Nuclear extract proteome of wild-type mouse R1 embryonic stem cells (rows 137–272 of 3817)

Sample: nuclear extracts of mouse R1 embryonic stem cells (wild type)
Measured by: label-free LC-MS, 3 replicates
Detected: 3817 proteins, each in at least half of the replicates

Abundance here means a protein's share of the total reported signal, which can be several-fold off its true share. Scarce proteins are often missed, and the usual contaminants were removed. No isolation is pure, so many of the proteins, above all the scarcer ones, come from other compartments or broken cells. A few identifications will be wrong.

{"rank": 137, "symbol": "Eef2", "accession": "P58252", "protein": "Elongation factor 2", "abundance (ppm)": 1400}
{"rank": 138, "symbol": "Eif4a1", "accession": "P60843", "protein": "Eukaryotic initiation factor 4A-I", "abundance (ppm)": 1400}
{"rank": 139, "symbol": "Pspc1", "accession": "Q8R326", "protein": "Paraspeckle component 1", "abundance (ppm)": 1400}
{"rank": 140, "symbol": "Thrap3", "accession": "Q569Z6", "protein": "Thyroid hormone receptor-associated protein 3", "abundance (ppm)": 1400}
{"rank": 141, "symbol": "Nup98", "accession": "Q6PFD9", "protein": "Nuclear pore complex protein Nup98-Nup96", "abundance (ppm)": 1400}
{"rank": 142, "symbol": "Anln", "accession": "Q8K298", "protein": "Anillin", "abundance (ppm)": 1300}
{"rank": 143, "symbol": "Sarnp", "accession": "Q9D1J3", "protein": "SAP domain-containing ribonucleoprotein", "abundance (ppm)": 1300}
{"rank": 144, "symbol": "Srsf6", "accession": "Q3TWW8", "protein": "Serine/arginine-rich splicing factor 6", "abundance (ppm)": 1300}
{"rank": 145, "symbol": "Brd4", "accession": "Q9ESU6", "protein": "Bromodomain-containing protein 4", "abundance (ppm)": 1300}
{"rank": 146, "symbol": "Rcc1", "accession": "Q8VE37", "protein": "Regulator of chromosome condensation", "abundance (ppm)": 1300}
{"rank": 147, "symbol": "Erh", "accession": "P84089", "protein": "Enhancer of rudimentary homolog", "abundance (ppm)": 1300}
{"rank": 148, "symbol": "Mdc1", "accession": "Q5PSV9", "protein": "Mediator of DNA damage checkpoint protein 1", "abundance (ppm)": 1300}
{"rank": 149, "symbol": "Ddx42", "accession": "Q810A7", "protein": "ATP-dependent RNA helicase DDX42", "abundance (ppm)": 1300}
{"rank": 150, "symbol": "Acin1", "accession": "Q80TU6", "protein": "MKIAA0670 protein", "abundance (ppm)": 1300}
{"rank": 151, "symbol": "Arid1a", "accession": "A2BH40", "protein": "AT-rich interactive domain-containing protein 1A", "abundance (ppm)": 1300}
{"rank": 152, "symbol": "H1-1", "accession": "P43275", "protein": "Histone H1.1", "abundance (ppm)": 1300}
{"rank": 153, "symbol": "Prpf6", "accession": "Q91YR7", "protein": "Pre-mRNA-processing factor 6", "abundance (ppm)": 1300}
{"rank": 154, "symbol": "Rbm25", "accession": "B2RY56", "protein": "RNA-binding protein 25", "abundance (ppm)": 1300}
{"rank": 155, "symbol": "Mcm3", "accession": "P25206", "protein": "DNA replication licensing factor MCM3", "abundance (ppm)": 1300}
{"rank": 156, "symbol": "Ilf2", "accession": "Q9CXY6", "protein": "Interleukin enhancer-binding factor 2", "abundance (ppm)": 1300}
{"rank": 157, "symbol": "Ddx39a", "accession": "Q8VDW0", "protein": "ATP-dependent RNA helicase DDX39A", "abundance (ppm)": 1300}
{"rank": 158, "symbol": "Sf1", "accession": "Q64213", "protein": "Splicing factor 1", "abundance (ppm)": 1300}
{"rank": 159, "symbol": "Hsp90ab1", "accession": "P11499", "protein": "Heat shock protein HSP 90-beta", "abundance (ppm)": 1300}
{"rank": 160, "symbol": "Ogt", "accession": "Q8CGY8", "protein": "UDP-N-acetylglucosamine--peptide N-acetylglucosaminyltransferase 110 kDa subunit", "abundance (ppm)": 1300}
{"rank": 161, "symbol": "Lmnb1", "accession": "P14733", "protein": "Lamin-B1", "abundance (ppm)": 1300}
{"rank": 162, "symbol": "Hnrnpr", "accession": "Q8VHM5", "protein": "Heterogeneous nuclear ribonucleoprotein Q", "abundance (ppm)": 1300}
{"rank": 163, "symbol": "Rangap1", "accession": "P46061", "protein": "Ran GTPase-activating protein 1", "abundance (ppm)": 1200}
{"rank": 164, "symbol": "Actl6a", "accession": "Q9Z2N8", "protein": "Actin-like protein 6A", "abundance (ppm)": 1200}
{"rank": 165, "symbol": "Alyref", "accession": "O08583", "protein": "THO complex subunit 4", "abundance (ppm)": 1200}
{"rank": 166, "symbol": "Dido1", "accession": "Q8C9B9", "protein": "Death-inducer obliterator 1", "abundance (ppm)": 1200}
{"rank": 167, "symbol": "Rbm39", "accession": "Q8VH51", "protein": "RNA-binding protein 39", "abundance (ppm)": 1200}
{"rank": 168, "symbol": "Cherp", "accession": "Q8CGZ0", "protein": "Calcium homeostasis endoplasmic reticulum protein", "abundance (ppm)": 1200}
{"rank": 169, "symbol": "Kifc1", "accession": "Q9QWT9", "protein": "Kinesin-like protein KIFC1", "abundance (ppm)": 1200}
{"rank": 170, "symbol": "Snrpa", "accession": "Q62189", "protein": "U1 small nuclear ribonucleoprotein A", "abundance (ppm)": 1200}
{"rank": 171, "symbol": "Znf638", "accession": "Q61464", "protein": "Zinc finger protein 638", "abundance (ppm)": 1200}
{"rank": 172, "symbol": "Elavl1", "accession": "P70372", "protein": "ELAV-like protein 1", "abundance (ppm)": 1200}
{"rank": 173, "symbol": "Mcm6", "accession": "P97311", "protein": "DNA replication licensing factor MCM6", "abundance (ppm)": 1200}
{"rank": 174, "symbol": "Snrpb/Snrpn", "accession": "P27048", "protein": "Small nuclear ribonucleoprotein-associated protein B", "abundance (ppm)": 1200}
{"rank": 175, "symbol": "Trrap", "accession": "A0A1D5RLL4", "protein": "Transformation/transcription domain-associated protein", "abundance (ppm)": 1200}
{"rank": 176, "symbol": "Ccar1", "accession": "Q8CH18", "protein": "Cell division cycle and apoptosis regulator protein 1", "abundance (ppm)": 1200}
{"rank": 177, "symbol": "Utp20", "accession": "Q5XG71", "protein": "Small subunit processome component 20 homolog", "abundance (ppm)": 1200}
{"rank": 178, "symbol": "Rrp12", "accession": "Q6P5B0", "protein": "RRP12-like protein", "abundance (ppm)": 1200}
{"rank": 179, "symbol": "Cpsf6", "accession": "Q6NVF9", "protein": "Cleavage and polyadenylation specificity factor subunit 6", "abundance (ppm)": 1200}
{"rank": 180, "symbol": "Luc7l3", "accession": "Q5SUF2", "protein": "Luc7-like protein 3", "abundance (ppm)": 1200}
{"rank": 181, "symbol": "Atp5po", "accession": "Q9DB20", "protein": "ATP synthase peripheral stalk subunit OSCP, mitochondrial", "abundance (ppm)": 1200}
{"rank": 182, "symbol": "Ezr", "accession": "P26040", "protein": "Ezrin", "abundance (ppm)": 1100}
{"rank": 183, "symbol": "Srsf2", "accession": "Q62093", "protein": "Serine/arginine-rich splicing factor 2", "abundance (ppm)": 1100}
{"rank": 184, "symbol": "Apex1", "accession": "P28352", "protein": "DNA repair nuclease/redox regulator APEX1", "abundance (ppm)": 1100}
{"rank": 185, "symbol": "Pelp1", "accession": "Q9DBD5", "protein": "Proline-, glutamic acid- and leucine-rich protein 1", "abundance (ppm)": 1100}
{"rank": 186, "symbol": "Xpo1", "accession": "Q6P5F9", "protein": "Exportin-1", "abundance (ppm)": 1100}
{"rank": 187, "symbol": "Eif5a", "accession": "P63242", "protein": "Eukaryotic translation initiation factor 5A-1", "abundance (ppm)": 1100}
{"rank": 188, "symbol": "Ddx23", "accession": "D3Z0M9", "protein": "Probable ATP-dependent RNA helicase DDX23", "abundance (ppm)": 1100}
{"rank": 189, "symbol": "Phb1", "accession": "P67778", "protein": "Prohibitin 1", "abundance (ppm)": 1100}
{"rank": 190, "symbol": "Eif2s3x", "accession": "Q9Z0N1", "protein": "Eukaryotic translation initiation factor 2 subunit 3, X-linked", "abundance (ppm)": 1100}
{"rank": 191, "symbol": "Kdm1a", "accession": "Q6ZQ88", "protein": "Lysine-specific histone demethylase 1A", "abundance (ppm)": 1100}
{"rank": 192, "symbol": "Rpl4", "accession": "Q9D8E6", "protein": "Large ribosomal subunit protein uL4", "abundance (ppm)": 1100}
{"rank": 193, "symbol": "Pdia3", "accession": "P27773", "protein": "Protein disulfide-isomerase A3", "abundance (ppm)": 1100}
{"rank": 194, "symbol": "Cdk1", "accession": "P11440", "protein": "Cyclin-dependent kinase 1", "abundance (ppm)": 1100}
{"rank": 195, "symbol": "Snrpd3", "accession": "P62320", "protein": "Small nuclear ribonucleoprotein Sm D3", "abundance (ppm)": 1100}
{"rank": 196, "symbol": "Bclaf1", "accession": "Q8K019", "protein": "Bcl-2-associated transcription factor 1", "abundance (ppm)": 1100}
{"rank": 197, "symbol": "Hspa5", "accession": "P20029", "protein": "Endoplasmic reticulum chaperone BiP", "abundance (ppm)": 1100}
{"rank": 198, "symbol": "Canx", "accession": "P35564", "protein": "Calnexin", "abundance (ppm)": 1100}
{"rank": 199, "symbol": "Smarcd1", "accession": "Q61466", "protein": "SWI/SNF-related matrix-associated actin-dependent regulator of chromatin subfamily D member 1", "abundance (ppm)": 1100}
{"rank": 200, "symbol": "Dync1h1", "accession": "Q9JHU4", "protein": "Cytoplasmic dynein 1 heavy chain 1", "abundance (ppm)": 1100}
{"rank": 201, "symbol": "Ctbp2", "accession": "P56546", "protein": "C-terminal-binding protein 2", "abundance (ppm)": 1100}
{"rank": 202, "symbol": "Nup205", "accession": "B9EJ54", "protein": "Nucleoporin 205", "abundance (ppm)": 1100}
{"rank": 203, "symbol": "Kpna2", "accession": "P52293", "protein": "Importin subunit alpha-1", "abundance (ppm)": 1100}
{"rank": 204, "symbol": "Nudt21", "accession": "Q9CQF3", "protein": "Cleavage and polyadenylation specificity factor subunit 5", "abundance (ppm)": 1100}
{"rank": 205, "symbol": "Smc2", "accession": "Q8CG48", "protein": "Structural maintenance of chromosomes protein 2", "abundance (ppm)": 1100}
{"rank": 206, "symbol": "Bub3", "accession": "Q9WVA3", "protein": "Mitotic checkpoint protein BUB3", "abundance (ppm)": 1100}
{"rank": 207, "symbol": "Ube2i", "accession": "P63280", "protein": "SUMO-conjugating enzyme UBC9", "abundance (ppm)": 1100}
{"rank": 208, "symbol": "Tpx2", "accession": "A2APB8", "protein": "Targeting protein for Xklp2", "abundance (ppm)": 1100}
{"rank": 209, "symbol": "Smu1", "accession": "Q3UKJ7", "protein": "WD40 repeat-containing protein SMU1", "abundance (ppm)": 1100}
{"rank": 210, "symbol": "Srsf7", "accession": "Q8BL97", "protein": "Serine/arginine-rich splicing factor 7", "abundance (ppm)": 1100}
{"rank": 211, "symbol": "Atp5pb", "accession": "Q9CQQ7", "protein": "ATP synthase peripheral stalk subunit b, mitochondrial", "abundance (ppm)": 1100}
{"rank": 212, "symbol": "Wdr5", "accession": "P61965", "protein": "WD repeat-containing protein 5", "abundance (ppm)": 1100}
{"rank": 213, "symbol": "Esrrb", "accession": "Q61539", "protein": "Steroid hormone receptor ERR2", "abundance (ppm)": 1000}
{"rank": 214, "symbol": "Gtf2i", "accession": "Q9ESZ8", "protein": "General transcription factor II-I", "abundance (ppm)": 1000}
{"rank": 215, "symbol": "Lyar", "accession": "Q08288", "protein": "Cell growth-regulating nucleolar protein", "abundance (ppm)": 1000}
{"rank": 216, "symbol": "Gatad2a", "accession": "Q8CHY6", "protein": "Transcriptional repressor p66 alpha", "abundance (ppm)": 1000}
{"rank": 217, "symbol": "Nsd1", "accession": "O88491", "protein": "Histone-lysine N-methyltransferase, H3 lysine-36 specific", "abundance (ppm)": 1000}
{"rank": 218, "symbol": "Nup214", "accession": "Q80U93", "protein": "Nuclear pore complex protein Nup214", "abundance (ppm)": 1000}
{"rank": 219, "symbol": "Atp5pd", "accession": "Q9DCX2", "protein": "ATP synthase peripheral stalk subunit d, mitochondrial", "abundance (ppm)": 1000}
{"rank": 220, "symbol": "Rbpj", "accession": "P31266", "protein": "Recombining binding protein suppressor of hairless", "abundance (ppm)": 1000}
{"rank": 221, "symbol": "Mcm5", "accession": "P49718", "protein": "DNA replication licensing factor MCM5", "abundance (ppm)": 1000}
{"rank": 222, "symbol": "Ncapd2", "accession": "Q8K2Z4", "protein": "Condensin complex subunit 1", "abundance (ppm)": 1000}
{"rank": 223, "symbol": "Ctnna1", "accession": "P26231", "protein": "Catenin alpha-1", "abundance (ppm)": 1000}
{"rank": 224, "symbol": "Ddx18", "accession": "Q8K363", "protein": "ATP-dependent RNA helicase DDX18", "abundance (ppm)": 990}
{"rank": 225, "symbol": "Sumo2", "accession": "P61957", "protein": "Small ubiquitin-related modifier 2", "abundance (ppm)": 990}
{"rank": 226, "symbol": "Lrpprc", "accession": "Q6PB66", "protein": "Leucine-rich PPR motif-containing protein, mitochondrial", "abundance (ppm)": 980}
{"rank": 227, "symbol": "Snrpa1", "accession": "P57784", "protein": "U2 small nuclear ribonucleoprotein A'", "abundance (ppm)": 980}
{"rank": 228, "symbol": "Nat10", "accession": "Q8K224", "protein": "RNA cytidine acetyltransferase", "abundance (ppm)": 960}
{"rank": 229, "symbol": "Actn4", "accession": "P57780", "protein": "Alpha-actinin-4", "abundance (ppm)": 960}
{"rank": 230, "symbol": "Hells", "accession": "Q60848", "protein": "Lymphocyte-specific helicase", "abundance (ppm)": 950}
{"rank": 231, "symbol": "Rrp1b", "accession": "Q91YK2", "protein": "Ribosomal RNA processing protein 1 homolog B", "abundance (ppm)": 950}
{"rank": 232, "symbol": "Srrm1", "accession": "Q52KI8", "protein": "Serine/arginine repetitive matrix protein 1", "abundance (ppm)": 940}
{"rank": 233, "symbol": "Sympk", "accession": "Q80X82", "protein": "Symplekin", "abundance (ppm)": 940}
{"rank": 234, "symbol": "Nup160", "accession": "Q9Z0W3", "protein": "Nuclear pore complex protein Nup160", "abundance (ppm)": 940}
{"rank": 235, "symbol": "Rbm14", "accession": "Q8C2Q3", "protein": "RNA-binding protein 14", "abundance (ppm)": 940}
{"rank": 236, "symbol": "Syncrip", "accession": "Q7TMK9", "protein": "Heterogeneous nuclear ribonucleoprotein Q", "abundance (ppm)": 940}
{"rank": 237, "symbol": "Urb1", "accession": "Q571H0", "protein": "Nucleolar pre-ribosomal-associated protein 1", "abundance (ppm)": 940}
{"rank": 238, "symbol": "Supt16h", "accession": "Q920B9", "protein": "FACT complex subunit SPT16", "abundance (ppm)": 930}
{"rank": 239, "symbol": "Atp5f1c", "accession": "Q91VR2", "protein": "ATP synthase F(1) complex subunit gamma, mitochondrial", "abundance (ppm)": 930}
{"rank": 240, "symbol": "Vrk1", "accession": "Q80X41", "protein": "Serine/threonine-protein kinase VRK1", "abundance (ppm)": 930}
{"rank": 241, "symbol": "Celf1", "accession": "P28659", "protein": "CUGBP Elav-like family member 1", "abundance (ppm)": 920}
{"rank": 242, "symbol": "Mcm2", "accession": "P97310", "protein": "DNA replication licensing factor MCM2", "abundance (ppm)": 920}
{"rank": 243, "symbol": "Pdia4", "accession": "P08003", "protein": "Protein disulfide-isomerase A4", "abundance (ppm)": 920}
{"rank": 244, "symbol": "Khdrbs1", "accession": "Q60749", "protein": "KH domain-containing, RNA-binding, signal transduction-associated protein 1", "abundance (ppm)": 920}
{"rank": 245, "symbol": "Rpl7a", "accession": "P12970", "protein": "Large ribosomal subunit protein eL8", "abundance (ppm)": 920}
{"rank": 246, "symbol": "Snrnp40", "accession": "Q6PE01", "protein": "U5 small nuclear ribonucleoprotein 40 kDa protein", "abundance (ppm)": 920}
{"rank": 247, "symbol": "Sdha", "accession": "Q8K2B3", "protein": "Succinate dehydrogenase [ubiquinone] flavoprotein subunit, mitochondrial", "abundance (ppm)": 910}
{"rank": 248, "symbol": "Phb2", "accession": "O35129", "protein": "Prohibitin-2", "abundance (ppm)": 900}
{"rank": 249, "symbol": "Tpt1", "accession": "P63028", "protein": "Translationally-controlled tumor protein", "abundance (ppm)": 890}
{"rank": 250, "symbol": "Luc7l2", "accession": "Q7TNC4", "protein": "Putative RNA-binding protein Luc7-like 2", "abundance (ppm)": 890}
{"rank": 251, "symbol": "Gcna", "accession": "A0A1D9BZF0", "protein": "Germ cell nuclear acidic protein", "abundance (ppm)": 890}
{"rank": 252, "symbol": "Nup153", "accession": "E9Q3G8", "protein": "Nuclear pore complex protein Nup153", "abundance (ppm)": 880}
{"rank": 253, "symbol": "Slc2a3", "accession": "P32037", "protein": "Solute carrier family 2, facilitated glucose transporter member 3", "abundance (ppm)": 880}
{"rank": 254, "symbol": "Mcm4", "accession": "P49717", "protein": "DNA replication licensing factor MCM4", "abundance (ppm)": 880}
{"rank": 255, "symbol": "Ssb", "accession": "P32067", "protein": "Lupus La protein homolog", "abundance (ppm)": 880}
{"rank": 256, "symbol": "Rpl3", "accession": "P27659", "protein": "Large ribosomal subunit protein uL3", "abundance (ppm)": 880}
{"rank": 257, "symbol": "Lig1", "accession": "P37913", "protein": "DNA ligase 1", "abundance (ppm)": 880}
{"rank": 258, "symbol": "Api5", "accession": "O35841", "protein": "Apoptosis inhibitor 5", "abundance (ppm)": 880}
{"rank": 259, "symbol": "Ahctf1", "accession": "Q8CJF7", "protein": "Protein ELYS", "abundance (ppm)": 880}
{"rank": 260, "symbol": "Snu13", "accession": "Q9D0T1", "protein": "NHP2-like protein 1", "abundance (ppm)": 870}
{"rank": 261, "symbol": "Brd2", "accession": "Q7JJ13", "protein": "Bromodomain-containing protein 2", "abundance (ppm)": 870}
{"rank": 262, "symbol": "Pou5f1", "accession": "P20263", "protein": "POU domain, class 5, transcription factor 1", "abundance (ppm)": 870}
{"rank": 263, "symbol": "Pkm", "accession": "P52480", "protein": "Pyruvate kinase PKM", "abundance (ppm)": 860}
{"rank": 264, "symbol": "H1-5", "accession": "P43276", "protein": "Histone H1.5", "abundance (ppm)": 860}
{"rank": 265, "symbol": "Vim", "accession": "P20152", "protein": "Vimentin", "abundance (ppm)": 860}
{"rank": 266, "symbol": "Mcm7", "accession": "Q61881", "protein": "DNA replication licensing factor MCM7", "abundance (ppm)": 850}
{"rank": 267, "symbol": "Rpn1", "accession": "Q91YQ5", "protein": "Dolichyl-diphosphooligosaccharide--protein glycosyltransferase subunit 1", "abundance (ppm)": 850}
{"rank": 268, "symbol": "Lig3", "accession": "P97386", "protein": "DNA ligase 3", "abundance (ppm)": 850}
{"rank": 269, "symbol": "Atp1a1", "accession": "Q8VDN2", "protein": "Sodium/potassium-transporting ATPase subunit alpha-1", "abundance (ppm)": 850}
{"rank": 270, "symbol": "Kif20b", "accession": "Q80WE4", "protein": "Kinesin-like protein KIF20B", "abundance (ppm)": 840}
{"rank": 271, "symbol": "Eef1g", "accession": "Q9D8N0", "protein": "Elongation factor 1-gamma", "abundance (ppm)": 840}
{"rank": 272, "symbol": "Ints1", "accession": "Q6P4S8", "protein": "Integrator complex subunit 1", "abundance (ppm)": 840}